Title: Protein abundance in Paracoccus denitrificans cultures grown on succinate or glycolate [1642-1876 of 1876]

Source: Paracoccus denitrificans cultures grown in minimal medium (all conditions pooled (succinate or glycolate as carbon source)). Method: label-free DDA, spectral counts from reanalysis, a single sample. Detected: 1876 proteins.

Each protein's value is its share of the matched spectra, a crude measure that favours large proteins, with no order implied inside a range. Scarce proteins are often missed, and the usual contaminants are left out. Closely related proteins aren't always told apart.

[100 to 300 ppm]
acpS (Holo-[acyl-carrier-protein] synthase) [A1AZ41]; atpB (ATP synthase subunit a) [A1B619]; bhcR (HTH-type transcriptional regulator BhcR) [A1B8Z4]; coaX (Type III pantothenate kinase) [A1B477]; dapE (Succinyl-diaminopimelate desuccinylase) [A1B5Y2]; fur (Ferric uptake regulation protein) [A1B1H1]; gcvH (Glycine cleavage system H protein) [A1B4J3]; glpK (Glycerol kinase) [A1BAA6]; ihfB (Integration host factor subunit beta) [A1B8K9]; lspA (Lipoprotein signal peptidase) [A1B5K7]; mscL (Large-conductance mechanosensitive channel) [A1B4B3]; nadK (NAD kinase) [A1B0I8]; napA (Periplasmic nitrate reductase) [A1BB88]; Pden_0024 (SRPBCC family protein) [A1AXZ7]; Pden_0033 (Binding-protein-dependent transport systems inner membrane component) [A1AY06]; Pden_0056 (N-formylglutamate amidohydrolase) [A1AY29]; Pden_0059 (Glutathione S-transferase, N-terminal domain) [A1AY32]; Pden_0104 (Pilus assembly protein HicB) [A1AY77]; Pden_0111 (Uncharacterized protein) [A1AY84]; Pden_0112 (Adenylyl/Guanylyl and SMODS C-terminal sensor domain-containing protein) [A1AY85].
Pden_0114 (SH3, type 3 domain protein) [A1AY87]; Pden_0180 (Aldehyde dehydrogenase) [A1AYF2]; Pden_0187 (Transcriptional regulator, MarR family) [A1AYF9]; Pden_0196 (Short-chain dehydrogenase/reductase SDR) [A1AYG8]; Pden_0220 (Luciferase family protein) [A1AYJ0]; Pden_0235 (Oligopeptide/dipeptide ABC transporter, ATPase subunit) [A1AYK5]; Pden_0250 (Transcriptional regulator, RpiR family) [A1AYM0]; Pden_0264 (Type II toxin-antitoxin system HigB family toxin) [A1AYN4]; Pden_0305 (DUF1127 domain-containing protein) [A1AYS5]; Pden_0315 (Oxidoreductase domain protein) [A1AYT5]; Pden_0318 (Transcriptional regulator, GntR family) [A1AYT8]; Pden_0321 (Putative hydro-lyase Pden_0321) [A1AYU1]; Pden_0327 (Transcriptional regulator, LysR family) [A1AYU7]; Pden_0393 (Uncharacterized protein) [A1AZ13]; Pden_0444 (Uncharacterized protein) [A1AZ64]; Pden_0485 (Transcriptional regulator, XRE family) [A1AZA3]; Pden_0500 (3-demethylubiquinone-9 3-methyltransferase) [A1AZB8]; Pden_0519 (Copper chaperone PCu(A)C) [A1AZD7]; Pden_0565 (DUF1737 domain-containing protein) [A1AZI3]; Pden_0568 (Succinate dehydrogenase hydrophobic membrane anchor subunit) [A1AZI6].
Pden_0602 (DUF1127 domain-containing protein) [A1AZM0]; Pden_0605 (Thiamine diphosphokinase) [A1AZM3]; Pden_0620 (Peptidase S58, DmpA) [A1AZN8]; Pden_0627 (Uncharacterized protein) [A1AZP5]; Pden_0628 (Co-chaperone DjlA N-terminal domain-containing protein) [A1AZP6]; Pden_0638 (TIGR01620 family protein) [A1AZQ6]; Pden_0651 (Transcriptional regulator, AsnC family) [A1AZR9]; Pden_0653 (Transcriptional regulator, AsnC family) [A1AZS1]; Pden_0668 (Transcriptional regulator, TetR family) [A1AZT6]; Pden_0697 (Multisubunit potassium/proton antiporter, PhaB subunit / multisubunit potassium/proton antiporter, PhaA subunit) [A1AZW5]; Pden_0709 (Formiminoglutamate deiminase) [A1AZX7]; Pden_0714 (3-sulfinopropanoyl-CoA desulfinase) [A1AZY2]; Pden_0721 (Patatin) [A1AZY9]; Pden_0808 (Colicin import membrane protein) [A1B076]; Pden_0815 (Metallophosphoesterase) [A1B083]; Pden_0824 (DUF403 domain-containing protein) [A1B092]; Pden_0860 (DUF192 domain-containing protein) [A1B0C8]; Pden_0947 (Quaternary amine transport ATP-binding protein) [A1B0L4]; Pden_0974 (Uncharacterized protein) [A1B0P1]; Pden_0978 (Uncharacterized protein) [A1B0P5].
Pden_1020 (Transcriptional regulator, LysR family) [A1B0T7]; Pden_1040 (Short-chain dehydrogenase/reductase SDR) [A1B0V7]; Pden_1043 (Cupin 2, conserved barrel domain protein) [A1B0W0]; Pden_1051 (Aldehyde dehydrogenase (NAD(+))) [A1B0W8]; Pden_1190 (Transcriptional regulator, LysR family) [A1B1A1]; Pden_1254 (Aldehyde dehydrogenase) [A1B1G5]; Pden_1263 (DUF2332 domain-containing protein) [A1B1H4]; Pden_1294 (Glycosyltransferase 61 catalytic domain-containing protein) [A1B1K5]; Pden_1307 (Peptidase inhibitor I78 family protein) [A1B1L8]; Pden_1367 (Periplasmic binding protein) [A1B1S4]; Pden_1387 (Inositol monophosphatase) [A1B1U4]; Pden_1414 (Mth938-like domain-containing protein) [A1B1X1]; Pden_1423 (Thioredoxin reductase) [A1B1Y0]; Pden_1431 (Transcriptional regulator, GntR family) [A1B1Y8]; Pden_1438 (DNA 3'-5' helicase II) [A1B1Z5]; Pden_1439 (ATP-dependent endonuclease) [A1B1Z6]; Pden_1524 (Putative chromosome segregation SMC protein) [A1B280]; Pden_1561 (Riboflavin biosynthesis protein RibD) [A1B2B7]; Pden_1565 (TRAP transporter small permease protein) [A1B2C1]; Pden_1642 (Sulfoacetaldehyde acetyltransferase) [A1B2J5].
Pden_1715 (Amino acid/amide ABC transporter ATP-binding protein 2, HAAT family) [A1B2R8]; Pden_1723 (Uncharacterized protein) [A1B2S6]; Pden_1745 (Cytochrome B561) [A1B2U8]; Pden_1749 (MIP18 family-like domain-containing protein) [A1B2V2]; Pden_1753 (Lipoprotein) [A1B2V6]; Pden_1791 (dTTP/UTP pyrophosphatase) [A1B2Z4]; Pden_1806 (Binding-protein-dependent transport systems inner membrane component) [A1B309]; Pden_1827 (Heat shock protein Hsp15) [A1B330]; Pden_1829 (TPR repeat-containing protein) [A1B332]; Pden_1854 (Zinc finger CHCC-type domain-containing protein) [A1B357]; Pden_1875 (BolA family protein) [A1B376]; Pden_1880 (UPF0114 protein Pden_1880) [A1B381]; Pden_1937 (Cytochrome c, class I) [A1B3D6]; Pden_1938 (Cytochrome c oxidase subunit 1) [A1B3D7]; Pden_1953 (PIN domain-containing protein) [A1B3F1]; Pden_2006 (Glycosyltransferase 61 catalytic domain-containing protein) [A1B3K4]; Pden_2035 (VacJ family lipoprotein) [A1B3N3]; Pden_2040 (GCN5-related N-acetyltransferase) [A1B3N8]; Pden_2093 (3-deoxy-D-manno-octulosonic-acid transferase-like protein) [A1B3U1]; Pden_2099 (SGNH/GDSL hydrolase family protein) [A1B3U7].
Pden_2106 (ErfK/YbiS/YcfS/YnhG family protein) [A1B3V4]; Pden_2167 ((Glutamate--ammonia-ligase) adenylyltransferase) [A1B415]; Pden_2180 (GCN5-related N-acetyltransferase) [A1B428]; Pden_2188 (DUF808 domain-containing protein) [A1B436]; Pden_2190 (Uncharacterized protein) [A1B438]; Pden_2203 (DUF465 domain-containing protein) [A1B451]; Pden_2217 (Uncharacterized protein) [A1B465]; Pden_2223 (Cytidine deaminase) [A1B471]; Pden_2236 (Carboxymuconolactone decarboxylase) [A1B484]; Pden_2287 (Membrane protein of uknown function UCP014873) [A1B4D4]; Pden_2316 (ABC transporter related protein) [A1B4G3]; Pden_2327 (DUF1428 domain-containing protein) [A1B4H4]; Pden_2332 (Cobalamin (Vitamin B12) biosynthesis CbiX protein) [A1B4H9]; Pden_2335 (FAD dependent oxidoreductase) [A1B4I2]; Pden_2336 (MnmC-like methyltransferase domain-containing protein) [A1B4I3]; Pden_2354 (Two component transcriptional regulator, LuxR family) [A1B4K0]; Pden_2379 (Glyoxalase/bleomycin resistance protein/dioxygenase) [A1B4M5]; Pden_2384 (Short-chain dehydrogenase/reductase SDR) [A1B4N0]; Pden_2413 (ABC transporter related protein) [A1B4Q7]; Pden_2432 (Methylated-DNA--protein-cysteine methyltransferase) [A1B4S5].
Pden_2456 (IcmF-related protein) [A1B4U9]; Pden_2474 (ATPase, BadF/BadG/BcrA/BcrD type) [A1B4W7]; Pden_2475 (Transcriptional regulator, GntR family) [A1B4W8]; Pden_2565 (Putative esterase) [A1B558]; Pden_2570 (DUF1178 family protein) [A1B563]; Pden_2574 (NUDIX hydrolase) [A1B567]; Pden_2655 (Acriflavin resistance protein) [A1B5E8]; Pden_2662 (Probable queuosine precursor transporter) [A1B5F5]; Pden_2664 (Putative transcriptional regulator, ModE family) [A1B5F7]; Pden_2683 (Histidine triad (HIT) protein) [A1B5H6]; Pden_2715 (Peptidase M16 domain protein) [A1B5K5]; Pden_2721 (Efflux transporter, RND family, MFP subunit) [A1B5L1]; Pden_2725 (Thioesterase domain-containing protein) [A1B5L5]; Pden_2777 (5'-methylthioadenosine/S-adenosylhomocysteine nucleosidase) [A1B5R7]; Pden_2783 (Metal dependent phosphohydrolase) [A1B5S3]; Pden_2787 (Smr protein/MutS2) [A1B5S7]; Pden_2788 (Alpha/beta fold hydrolase) [A1B5S8]; Pden_2803 (Beta-lactamase domain protein) [A1B5U3]; Pden_2811 (UDP-sulfoquinovose synthase) [A1B5V1]; Pden_2823 (2-nitropropane dioxygenase, NPD) [A1B5W3].
Pden_2832 (Rieske (2Fe-2S) domain protein) [A1B5X2]; Pden_2859 (Transcriptional regulator, LysR family) [A1B5Z9]; Pden_2907 (Acetyl-CoA acetyltransferase) [A1B647]; Pden_2949 (Uncharacterized protein) [A1B689]; Pden_2960 (5'-deoxynucleotidase) [A1B6A0]; Pden_3038 (Choline/carnitine/betaine transporter) [A1B6H7]; Pden_3048 (Monooxygenase, FAD-binding protein) [A1B6I5]; Pden_3050 (Regulatory protein, IclR) [A1B6I7]; Pden_3051 (Endoribonuclease L-PSP) [A1B6I8]; Pden_3072 (Transcriptional regulator, GntR family) [A1B6K9]; Pden_3089 (Transcriptional regulator, AraC family) [A1B6M6]; Pden_3210 (Iron-containing alcohol dehydrogenase) [A1B6Z7]; Pden_3226 (Acetyl-CoA acetyltransferase) [A1B713]; Pden_3260 (aldehyde dehydrogenase (NAD(+))) [A1B745]; Pden_3305 (Filamentation induced by cAMP protein Fic) [A1B787]; Pden_3330 (Transcriptional regulator, AraC family) [A1B7B0]; Pden_3352 (Metal/formaldehyde-sensitive transcriptional repressor) [A1B7D1]; Pden_3390 (Uncharacterized protein) [A1B7G9]; Pden_3391 (Uncharacterized protein) [A1B7H0]; Pden_3407 (Carbohydrate ABC transporter ATP-binding protein, CUT1 family) [A1B7I4].
Pden_3432 (Transcriptional regulator, GntR family) [A1B7K9]; Pden_3450 (Beta-lactamase) [A1B7M7]; Pden_3470 (Uncharacterized protein) [A1B7P7]; Pden_3487 (Transcriptional regulator, MarR family) [A1B7R3]; Pden_3493 (Protocatechuate 3,4-dioxygenase, beta subunit) [A1B7R9]; Pden_3526 (Luciferase-like domain-containing protein) [A1B7V2]; Pden_3578 (3-keto-5-aminohexanoate cleavage protein) [A1B802]; Pden_3581 (Uncharacterized protein) [A1B805]; Pden_3602 (SGNH hydrolase-type esterase domain-containing protein) [A1B825]; Pden_3624 (Protein EcsC) [A1B847]; Pden_3626 (Transcriptional regulator, AsnC family) [A1B849]; Pden_3641 (Hydroxymethylglutaryl-CoA lyase) [A1B864]; Pden_3665 (CinA domain protein) [A1B888]; Pden_3707 (Co-chaperone DjlA N-terminal domain-containing protein) [A1B8D0]; Pden_3721 (Uncharacterized protein) [A1B8E4]; Pden_3743 (Uncharacterized protein) [A1B8G6]; Pden_3746 (Putative transcriptional regulator, XRE family) [A1B8G9]; Pden_3774 (Arc domain protein DNA binding domain protein) [A1B8J6]; Pden_3833 (ATP-binding protein) [A1B8Q5]; Pden_3839 (Restriction endonuclease) [A1B8R1].
Pden_3842 (Protein NO VEIN C-terminal domain-containing protein) [A1B8R4]; Pden_3858 (Quaternary amine transport ATP-binding protein) [A1B8T0]; Pden_3900 (DUF1285 domain-containing protein) [A1B8X2]; Pden_3902 (DUF58 domain-containing protein) [A1B8X4]; Pden_3913 (Methyltransferase type 11) [A1B8Y5]; Pden_3945 (DNA-3-methyladenine glycosylase II) [A1B917]; Pden_3950 (Uncharacterized protein) [A1B922]; Pden_3978 (Cytochrome c-type biogenesis protein) [A1B950]; Pden_3979 (Enoyl-CoA hydratase) [A1B951]; Pden_3981 (DUF983 domain-containing protein) [A1B953]; Pden_4069 (YjbQ family protein) [A1B9E1]; Pden_4082 (Probable DNA 3'-5' helicase RecG) [A1B9F4]; Pden_4118 (Transcriptional regulator, LysR family) [A1B9I8]; Pden_4130 (histidine kinase) [A1B9K0]; Pden_4131 (tRNA-dihydrouridine synthase) [A1B9K1]; Pden_4211 (Cation/acetate symporter ActP) [A1B9T1]; Pden_4212 (DUF485 domain-containing protein) [A1B9T2]; Pden_4302 (Uncharacterized protein) [A1BA22]; Pden_4304 (Iron-sulfur cluster assembly accessory protein) [A1BA24]; Pden_4341 (Sulfate ABC transporter, ATPase subunit) [A1BA61].
Pden_4375 (Glutaredoxin-like protein NrdH) [A1BA95]; Pden_4405 (Nif-specific regulatory protein) [A1BAC5]; Pden_4415 (Transcriptional regulator, XRE family) [A1BAD5]; Pden_4438 (ThuA-like domain-containing protein) [A1BAF8]; Pden_4507 (Lyso-ornithine lipid acyltransferase) [A1BAM7]; Pden_4508 (TrkA-C domain protein) [A1BAM8]; Pden_4519 (Activator of Hsp90 ATPase 1 family protein) [A1BAN9]; Pden_4528 (Helix-turn-helix-domain containing protein, AraC type) [A1BAP8]; Pden_4534 (Putative FecR) [A1BAQ4]; Pden_4563 (Transcriptional regulator, LysR family) [A1BAT2]; Pden_4618 (Asp/Glu racemase) [A1BAY7]; Pden_4652 (Inositol-phosphate phosphatase) [A1BB19]; Pden_4716 (TRAP transporter small permease protein) [A1BB83]; Pden_4727 (Glucose sorbosone dehydrogenase) [A1BB94]; Pden_4739 (Alkylphosphonate utilization operon protein PhnA) [A1BBA6]; Pden_4756 (Transcriptional regulator, AsnC family) [A1BBC3]; Pden_4759 (Dihydrolipoamide acetyltransferase component of pyruvate dehydrogenase complex) [A1BBC6]; Pden_4762 (Uncharacterized protein) [A1BBC9]; Pden_4774 (Phosphonate metabolism protein PhnM) [A1BBE1]; Pden_4797 (Amino acid/amide ABC transporter substrate-binding protein, HAAT family) [A1BBG4].
Pden_4801 (Phenylacetate-coenzyme A ligase) [A1BBG8]; Pden_4803 (Aminoglycoside (3'') (9) adenylyltransferase) [A1BBH0]; Pden_4839 (HAD-superfamily hydrolase, subfamily IA, variant 3) [A1BBK5]; Pden_4841 (Short-chain dehydrogenase/reductase SDR) [A1BBK7]; Pden_4865 (Aldehyde dehydrogenase) [A1BBN1]; Pden_4991 (Alcohol dehydrogenase GroES domain protein) [A1BC07]; Pden_5020 (3-oxoacid CoA-transferase, A subunit) [A1BC36]; Pden_5034 (Initiator RepB protein) [A1BC50]; Pden_5059 (2-keto-3-deoxygluconate kinase) [A1BC75]; Pden_5086 (3-hydroxyacyl-CoA dehydrogenase) [A1BCA2]; plsY (Glycerol-3-phosphate acyltransferase) [A1B546]; recR (Recombination protein RecR) [A1B870]; rlmH (Ribosomal RNA large subunit methyltransferase H) [A1B510]; rnhB (Ribonuclease HII) [A1B3V0]; truA (tRNA pseudouridine synthase A) [A1AZF2].